# Trypanosoma cruzi Tc00.1047053511589.10 – ATP synthase, putative

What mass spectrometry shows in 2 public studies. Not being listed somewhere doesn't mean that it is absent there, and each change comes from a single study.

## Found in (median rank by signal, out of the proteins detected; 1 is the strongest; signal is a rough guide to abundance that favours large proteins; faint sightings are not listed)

  epimastigotes  #1400 of 7500 (1 study)
  cultured cells  #880 of 1900 (1 study)
  amastigotes  #1400 of 4700 (1 study)
  trypomastigotes  #1300 of 3400 (1 study)
  cultured cells  #1200 of 1900 (1 study)